# Drosophila melanogaster CG4239 CG4239, isoform A

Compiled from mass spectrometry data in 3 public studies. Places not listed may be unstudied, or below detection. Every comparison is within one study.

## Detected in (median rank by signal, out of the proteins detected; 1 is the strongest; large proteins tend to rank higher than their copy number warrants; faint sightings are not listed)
  whole body  rank 790 of 3100 (1 study)
  head  rank 2000 of 5300 (1 study)
  S2R+ cells  rank 2000 of 4200 (1 study)